**Serum small molecules of germ-free Swiss Webster mice (HILIC positive mode)**

Serum was taken by cardiac puncture from germ-free adult male Swiss Webster mice kept in isolators on standard chow. These mice served as controls for a defined-community colonization experiment. Samples were profiled by hydrophilic interaction chromatography mass spectrometry, with compounds identified against a library of authentic standards focused on gut microbial and host metabolism.

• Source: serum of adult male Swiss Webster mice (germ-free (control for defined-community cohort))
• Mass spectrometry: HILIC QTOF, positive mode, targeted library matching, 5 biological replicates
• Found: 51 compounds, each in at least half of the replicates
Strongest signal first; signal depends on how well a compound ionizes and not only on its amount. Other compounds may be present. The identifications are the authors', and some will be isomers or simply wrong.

Choline; Betaine; Glycerophosphocholine; Creatine; Arginine; Trigonelline; Lysine; Leucine or Norleucine; Taurocholic acid.
Allo-isoleucine or Isoleucine; Creatinine; Glutamine; Methionine; N6,N6,N6-Trimethyllysine; Citrulline; Threonine; 8-Aminooctanoic acid; Phenylalanine.
1-Methylnicotinamide; beta-Alanine or Sarcosine; Nicotinamide; Ornithine; Adipic acid; Glutamic acid; Tauroursodeoxycholic acid; MG 18:1; 1-Aminocyclopropane-1-carboxylic acid.
Octanoylglycine; Serine; Tryptophan; Arabitol; Tyrosine; Linolenic acid; Histamine; Asparagine; N-Acetyllysine.
Cytosine; 5-Valerolactone; Putrescine; Cortisone; Aspartic acid; 3-Hydroxyanthranilic acid or Salicylhydroxamic acid; Pimelic acid; Homocitrulline; 25-Hydroxycholesterol.
Deoxycytidine; Cytidine; Ferulic acid; Hypotaurine; dGMP; Ursocholic acid.

Choline and its derivatives betaine and glycerophosphocholine dominate this polar positive-mode profile, followed by creatine and amino acids. In the absence of any microbiota, taurine-conjugated cholic acid is readily detected in circulation.